HPF1 – Histone PARylation factor 1 in Homo sapiens [Q9NWY4] (entries 1 to 259 of 519)

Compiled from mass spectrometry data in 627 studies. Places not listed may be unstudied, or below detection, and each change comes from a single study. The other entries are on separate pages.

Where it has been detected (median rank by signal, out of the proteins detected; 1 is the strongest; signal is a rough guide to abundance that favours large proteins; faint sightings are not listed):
- double-positive cells	#1000 of 5800 (1 study)
- OV81.2 cells	#1200 of 7200 (1 study)
- neurons	#1000 of 5800 (1 study)
- NCI-H660 cells	#1300 of 9500 (1 study)
- 2-cell embryo	#1200 of 6100 (1 study)
- telencephalic organoids	#1200 of 5900 (1 study)
- NCI-H929 cells	#1600 of 8500 (1 study)
- MOLT-4 cells	#1300 of 5600 (2 studies, 1200 to 1500)
- stem cell-derived cerebral organoids	#1300 of 5600 (1 study)
- lymphoma cell lines	#1700 of 9100 (1 study)
- JJN-3 cells	#1700 of 8400 (1 study)
- Jurkat cells	#1400 of 5600 (19 studies, middle half 1100 to 1900)
- WaGa cells (Homo sapiens with Merkel cell polyomavirus)	#1200 of 4200 (1 study)
- EBC-1 cells	#1600 of 7100 (1 study)
- MKL-1 cells (Homo sapiens with Merkel cell polyomavirus)	#1200 of 3900 (1 study)
- iPSC-derived neuronal cells	#1700 of 7600 (1 study)
- HMy2.C1R cells	#1800 of 7700 (1 study)
- diffuse intrinsic pontine glioma cells	#1000 of 2600 (1 study)
- PeTa cells	#1300 of 3700 (1 study)
- patient-derived tumoroids	#1700 of 6600 (1 study)
- NB1 cells	#2000 of 8300 (2 studies, 1900 to 2100)
- GSC456 glioblastoma stem cells	#1800 of 7000 (1 study)
- germinal vesicle oocytes	#1700 of 6000 (1 study)
- hESC-derived organoids	#1900 of 7200 (1 study)
- mobilized peripheral blood CD34+ cells	#2100 of 8300 (1 study)
- SEM cells	#2100 of 8100 (1 study)
- iPSC-derived midbrain progenitor cells	#1900 of 6700 (1 study)
- ventricular zone	#1200 of 2600 (1 study)
- T-ALL cells	#1600 of 4800 (2 studies, 1000 to 2300)
- LM2 cells	#2100 of 7400 (1 study)
- neural stem cells	#2200 of 8400 (2 studies, 1300 to 3100)
- teratoma	#1400 of 3400 (1 study)
- neural progenitor cells	#2100 of 7300 (3 studies, 1000 to 2700)
- colon cancer cells	#1900 of 6100 (1 study)
- MFM223 and MDA-MB-231 cells	#2100 of 6900 (1 study)
- leukemic stem/progenitor cells	#2200 of 7800 (1 study)
- JeKo-1 cells	#1800 of 5500 (1 study)
- U1 cells (Homo sapiens with Human immunodeficiency virus 1)	#2000 of 6400 (1 study)
- tumor pericytes	#1900 of 5600 (1 study)
- cardiac organoids	#2100 of 6600 (1 study)
- patient-derived glioblastoma cells	#1600 of 4100 (1 study)
- MEL202 R625G-DEG cells	#2300 of 7900 (1 study)
- MNT-1 cells	#2000 of 5800 (2 studies, 1500 to 2500)
- SaOS-2 cells	#1900 of 5400 (2 studies, 1600 to 2300)
- 293T cells (Homo sapiens with Severe acute respiratory syndrome coronavirus 2)	#2300 of 7600 (1 study)
- kidney organoids	#1600 of 3500 (1 study)
- SK-N-BE(2) cells	#2200 of 6600 (2 studies, 2100 to 2200)
- glioblastoma stem cells	#1600 of 3400 (1 study)
- frontal lobe	#1400 of 3000 (1 study)
- melanoma cells	#2300 of 7400 (1 study)
- VCaP cells	#2100 of 6300 (2 studies, 2000 to 2200)
- H460 cells	#2200 of 6500 (1 study)
- medulloblastoma tumor	#2500 of 8300 (1 study)
- 293T cells	#2400 of 7600 (1 study)
- SH-SY5Y cells	#2400 of 7500 (13 studies, middle half 2200 to 2800)
- T cells	#1800 of 4200 (4 studies, 930 to 2900)
- embryoid bodies	#2400 of 7200 (1 study)
- UM-UC-3 cells	#2000 of 5200 (1 study)
- Merkel cell carcinoma xenograft tumor (Homo sapiens with Mus musculus)	#2900 of 11000 (1 study)
- TIG-3 cells	#2300 of 6700 (1 study)
- cortical plate	#1400 of 2600 (1 study)
- H1299 cells	#2400 of 7500 (2 studies, 1800 to 3000)
- induced pluripotent stem cells	#2500 of 7700 (14 studies, middle half 2200 to 2900)
- cervical squamous cell carcinoma cells	#2300 of 6300 (1 study)
- pluripotent stem cell-derived neurons	#1800 of 4100 (1 study)
- naive T cells	#2100 of 5400 (1 study)
- SK-N-BE(2) cells (Homo sapiens with Human alphaherpesvirus 3)	#2100 of 5600 (1 study)
- medulloblastoma	#2500 of 7700 (2 studies, 2400 to 2600)
- HEK293T cells (Homo sapiens with Severe acute respiratory syndrome coronavirus 2)	#2100 of 5200 (1 study)
- HEK293T cells	#2100 of 5600 (36 studies, middle half 1800 to 2800)
- memory T cells	#2100 of 5500 (1 study)
- Flp-In T-REx 293 cells	#2600 of 8300 (1 study)
- iPSC-derived cardiac cells	#2400 of 6800 (1 study)
- induced neurons	#2500 of 7600 (3 studies, 2400 to 3400)
- hTERT RPE-1 cells	#2600 of 7800 (2 studies, 2500 to 2700)
- Ramos cells	#2200 of 5500 (4 studies, 1700 to 2900)
- HEL cells	#2200 of 5500 (1 study)
- differentiated neural progenitor cells	#2300 of 5900 (1 study)
- SCC13 cells	#2000 of 4400 (1 study)
- cortical organoids	#2100 of 4900 (3 studies, 1600 to 2100)
- CD34+ hematopoietic stem/progenitor cells	#2500 of 7000 (1 study)
- HAP1 cells	#2500 of 7100 (10 studies, middle half 2300 to 3500)
- MAST109 cells	#2800 of 8700 (1 study)
- iPSC-derived cardiomyocyte differentiation culture	#2000 of 4400 (1 study)
- LPS141 cells	#2500 of 6600 (1 study)
- SeAx cells	#1800 of 3500 (1 study)
- cerebral organoids	#2300 of 5400 (9 studies, middle half 2000 to 3100)
- SK-MEL-2 cells	#2500 of 6600 (1 study)
- SKOV3-IP1 cells	#2500 of 6300 (1 study)
- fibroblasts (Homo sapiens with human cytomegalovirus)	#2500 of 6600 (1 study)
- EA.hy926 cells	#2800 of 7900 (2 studies)
- Expi293F cells	#1800 of 3400 (1 study)
- embryonic stem cells	#2700 of 7200 (5 studies, 1700 to 3100)
- LNCaP cells	#2500 of 6300 (5 studies, 1500 to 3200)
- pancreatic cancer cells	#2700 of 7000 (2 studies, 2500 to 2800)
- bone marrow plasma cells	#2200 of 4900 (2 studies, 1800 to 2700)
- induced regulatory T cells	#1900 of 3500 (1 study)
- iPS cells	#2000 of 3800 (4 studies, 1500 to 3100)
- K562 cells	#2500 of 6200 (19 studies, middle half 2200 to 3200)
- A549 cells (Homo sapiens with Simian adenovirus Y25 with Severe acute respiratory syndrome coronavirus 2)	#2600 of 6400 (1 study)
- SNU-C5 cells (Homo sapiens with Escherichia coli)	#3100 of 9100 (1 study)
- KCNR cells	#3000 of 8700 (1 study)
- SK-MEL-147 cells	#2900 of 8000 (1 study)
- iPSC-derived myoblasts	#2500 of 5700 (1 study)
- blastocyst	#2500 of 5800 (1 study)
- trophectoderm-like cells	#3000 of 8600 (1 study)
- RKO cells	#2700 of 7000 (5 studies, 1800 to 3500)
- OPM-2 cells	#3000 of 8100 (1 study)
- U-87 MG cells	#2900 of 7900 (2 studies, 2900 to 3000)
- HFFF-TERT fibroblasts	#2700 of 6900 (2 studies, 2200 to 3300)
- BLM cells	#2900 of 7700 (1 study)
- neuroblastoma cells	#2100 of 3800 (1 study)
- ACH-3P cells	#1700 of 2600 (1 study)
- SK-N-BE(2)-C cells	#2300 of 4700 (1 study)
- OMM2.5 cells	#1900 of 3400 (1 study)
- pancreatic islets	#2800 of 6900 (1 study)
- Mast97 cells	#3100 of 8700 (1 study)
- stem cell-derived islets	#2300 of 4700 (1 study)
- HFFF-TERT fibroblasts (Homo sapiens with Vaccinia virus)	#2800 of 6900 (2 studies, 2200 to 3400)
- SUP-T1 cells	#1900 of 3100 (1 study)
- HCT116 cells	#2700 of 6100 (22 studies, middle half 2200 to 3100)
- IMR-32 cells	#1900 of 3200 (1 study)
- HEK293 cells	#2900 of 7100 (29 studies, middle half 2500 to 3300)
- MDA-MB-415 cells	#2200 of 4000 (1 study)
- 1321N1 cells	#3600 of 11000 (1 study)
- pericytes (Homo sapiens with Human immunodeficiency virus 1 with Severe acute respiratory syndrome coronavirus 2)	#2800 of 6500 (1 study)
- ML-2 cells	#2600 of 5800 (1 study)
- NCI-H1975 cells	#3100 of 7900 (1 study)
- SNU-C5 cells	#3100 of 8000 (1 study)
- HMC3 cells	#3200 of 8200 (1 study)
- iPSC-derived neural cells	#3200 of 8300 (1 study)
- pericytes (Homo sapiens with Severe acute respiratory syndrome coronavirus 2)	#2800 of 6500 (1 study)
- OCI-Ly1 cells	#3100 of 7900 (1 study)
- Panc-1 cells	#3000 of 7500 (4 studies, 2600 to 4200)
- glioblastoma cells	#3000 of 7200 (3 studies, 2000 to 5100)
- PSN1 cells	#3300 of 8900 (1 study)
- U2OS cells	#2900 of 6600 (13 studies, middle half 2400 to 3700)
- SK-N-SH cells (Homo sapiens with Severe acute respiratory syndrome coronavirus 2)	#2400 of 4600 (1 study)
- RS4;11 cells	#2700 of 5800 (1 study)
- BE(2)-C cells	#2600 of 5400 (2 studies, 2200 to 3100)
- THP-1 cells	#2800 of 6100 (9 studies, middle half 2700 to 3000)
- PNT1A cells	#2600 of 5300 (1 study)
- pericytes	#2900 of 6500 (1 study)
- U251 cells	#2900 of 6600 (2 studies, 2200 to 3600)
- SUM159PT cells	#2800 of 6000 (4 studies, 2400 to 3300)
- iPSC-derived podocytes	#2100 of 3400 (1 study)
- soleus muscle	#2700 of 5800 (1 study)
- MDA-MB-231-LM2 cells	#2700 of 5600 (1 study)
- articular chondrocytes	#3100 of 7200 (1 study)
- thymus	#2000 of 3100 (1 study)
- OVCAR-8 cells	#2900 of 6300 (2 studies, 2400 to 3400)
- A549 cells	#3100 of 7200 (19 studies, middle half 2800 to 3900)
- cancer cell lines	#3000 of 6900 (2 studies, 2700 to 3400)
- LP-1 cells	#3300 of 8100 (1 study)
- Huh7 xenograft tumor (Homo sapiens with Mus musculus)	#2400 of 4400 (1 study)
- HFFF-TERT fibroblasts (Homo sapiens with Human betaherpesvirus 5)	#3000 of 7000 (2 studies, 2100 to 4000)
- MRC-5 cells	#2800 of 5900 (1 study)
- hematopoietic stem cells	#2200 of 3500 (1 study)
- midbrain organoids	#2900 of 6300 (1 study)
- iPSC-derived neurons	#3000 of 6800 (6 studies, 2300 to 4500)
- H9 embryonic stem cells	#2500 of 4600 (1 study)
- prostate tumor orthograft (Homo sapiens with Mus musculus)	#2000 of 3000 (1 study)
- NALM-6 cells	#3400 of 8100 (1 study)
- MM.1S cells	#2900 of 5900 (7 studies, 2000 to 3700)
- glioma stem cells	#3100 of 7000 (3 studies, 2400 to 3700)
- HEL92.1.7 cells	#2900 of 5800 (1 study)
- HPB-ALL cells	#2100 of 3200 (1 study)
- NCI-H1568 cells	#3200 of 7200 (1 study)
- KARPAS-45 cells	#2200 of 3400 (1 study)
- SCaBER cells	#2800 of 5400 (1 study)
- HT-1080 cells	#3100 of 6600 (4 studies, 2600 to 4100)
- SQ20B cells	#2200 of 3200 (1 study)
- HL-60 cells	#2900 of 5700 (3 studies, 2400 to 3100)
- LS180 cells	#4000 of 11000 (1 study)
- LOUCY cells	#2300 of 3600 (1 study)
- Huh7 cells (Homo sapiens with MERS coronavirus)	#3200 of 6900 (1 study)
- iPSC-derived cardiomyocytes	#3000 of 6200 (5 studies, 1600 to 4300)
- QH cells	#2300 of 3500 (1 study)
- EOL-1 cells	#3000 of 5900 (1 study)
- A2780 cells	#3400 of 7600 (2 studies, 3200 to 3500)
- granulosa cells	#2900 of 5700 (1 study)
- activated CD4+ T cells	#2300 of 3400 (1 study)
- T-REx-293 cells	#3300 of 7100 (2 studies, 3100 to 3400)
- SK-MEL-239 cells	#2700 of 4700 (1 study)
- bone marrow mesenchymal stem cells	#2500 of 4000 (1 study)
- SET-2 cells	#3000 of 5900 (1 study)
- LX-2 cells	#3300 of 7300 (2 studies, 3100 to 3500)
- Ewing sarcoma xenograft tumors (Homo sapiens with Mus musculus)	#2900 of 5600 (1 study)
- ChiPS4 cells	#2400 of 3900 (1 study)
- SW480 cells	#3300 of 6900 (7 studies, 2700 to 5300)
- cancer-associated fibroblasts	#3200 of 6700 (2 studies, 3000 to 3400)
- testis	#3000 of 5700 (1 study)
- iPSC-derived retinal pigment epithelium	#3400 of 7600 (1 study)
- lentoid bodies	#3700 of 8700 (1 study)
- NB4 cells	#3000 of 6000 (1 study)
- brain organoids (Homo sapiens with Oropouche virus)	#2900 of 5200 (1 study)
- PEO1 cells	#3100 of 6300 (1 study)
- vertebra bone marrow	#2900 of 5400 (1 study)
- RC-K8 cells	#3500 of 7800 (1 study)
- NT2-D1 cells	#2700 of 4800 (1 study)
- MRC-5 cells (Homo sapiens with Simian adenovirus Y25 with Severe acute respiratory syndrome coronavirus 2)	#3000 of 5900 (1 study)
- Hs 578T cells	#2900 of 5500 (1 study)
- Kasumi-1 cells	#2700 of 4500 (3 studies, 1700 to 3100)
- Huh7 cells (Homo sapiens with Severe acute respiratory syndrome coronavirus 2)	#3500 of 7600 (1 study)
- SKM-1 cells	#3100 of 6000 (1 study)
- H441 cells	#3500 of 7700 (2 studies, 3400 to 3700)
- MV4-11 cells	#3300 of 6700 (4 studies, 2300 to 4100)
- GP2d cells	#3100 of 6200 (1 study)
- SW48 cells	#2300 of 3400 (1 study)
- AML cells	#3000 of 5700 (3 studies, 1800 to 3100)
- CD4+CCR6+ T cells	#2800 of 5000 (1 study)
- NLF cells	#2400 of 3600 (1 study)
- HLE-B3 cells	#2700 of 4600 (1 study)
- CD4+ CAR-T cells	#2900 of 5100 (1 study)
- A549-ACE2 cells (Homo sapiens with Severe acute respiratory syndrome-related coronavirus)	#3000 of 5700 (1 study)
- exocrine pancreas	#3300 of 6700 (1 study)
- PL-21 cells	#3100 of 5700 (1 study)
- retinal pigment epithelium	#3400 of 7100 (1 study)
- CCRF-CEM cells	#2400 of 3600 (1 study)
- mammary xenograft tumor (Homo sapiens with Mus musculus)	#3600 of 8100 (1 study)
- U937 cells	#3200 of 6100 (4 studies, 1800 to 3200)
- RPE-1 cells	#2700 of 4600 (1 study)
- MDA-MB-468 cells	#3200 of 6200 (4 studies, 2700 to 4700)
- cultured cancer cells	#3700 of 8300 (1 study)
- DLD-1 cells	#2500 of 3800 (7 studies, 1400 to 2600)
- brain microvascular endothelial cells	#3300 of 6500 (2 studies, 3000 to 3600)
- iPSC-derived astrocytes (Homo sapiens with JC polyomavirus)	#3600 of 7600 (1 study)
- A673 cells	#3200 of 6300 (1 study)
- NBL-S cells	#2600 of 3900 (1 study)
- peripheral blood leukocytes	#2600 of 4100 (1 study)
- MDA-MB-231 cells	#3100 of 5700 (17 studies, middle half 2800 to 3600)
- pluripotent stem cells	#3100 of 5600 (1 study)
- HFFF-TERT fibroblasts (Homo sapiens with human cytomegalovirus)	#3500 of 7300 (1 study)
- fibroblasts (Homo sapiens with Murine respirovirus)	#3500 of 7300 (1 study)
- Ewing sarcoma cells	#3500 of 7300 (1 study)
- SW620 cells	#3400 of 6800 (3 studies, 3000 to 3700)
- neutrophils	#2900 of 5000 (1 study)
- HEK293 Flp-In cells	#3800 of 8400 (1 study)
- dermal fibroblasts	#3500 of 7100 (2 studies, 1900 to 5100)
- A549-ACE2 cells (Homo sapiens with Severe acute respiratory syndrome coronavirus 2)	#3100 of 5700 (3 studies, 2600 to 3500)
- MOLM-13 cells	#3600 of 7600 (2 studies, 3500 to 3800)
- ARPE-19 cells	#3800 of 8300 (1 study)
- BJ-5ta cells	#3300 of 6400 (1 study)
- liver	#3500 of 7000 (3 studies, 2600 to 4500)
- peripheral blood mononuclear cells	#3300 of 6100 (4 studies, 2600 to 3400)
- mammary epithelial and breast cancer cell lines	#2700 of 4300 (1 study)
- Ishikawa cells	#3500 of 6800 (1 study)
- foreskin fibroblasts	#3600 of 7200 (1 study)
- A549 cells (Homo sapiens with Influenza A virus)	#3900 of 8600 (3 studies, 3700 to 4500)
- cultured breast cell line	#3500 of 6900 (1 study)
- HCC1937 cells	#2700 of 4100 (1 study)
- iPSC-derived endothelial cells	#3500 of 6700 (1 study)
- PLB-985 cells	#3300 of 5900 (1 study)
- LS174T cells	#3300 of 6000 (1 study)
- colorectal cancer organoids	#3400 of 6300 (2 studies, 3200 to 3500)
- MCF7 and T47D cells	#3600 of 7400 (1 study)
- LNCaP AI cells	#3500 of 6700 (1 study)
- MIA PaCa-2 cells	#3300 of 6100 (5 studies, 2200 to 4000)
- skin fibroblasts	#2700 of 4100 (3 studies, 1700 to 4100)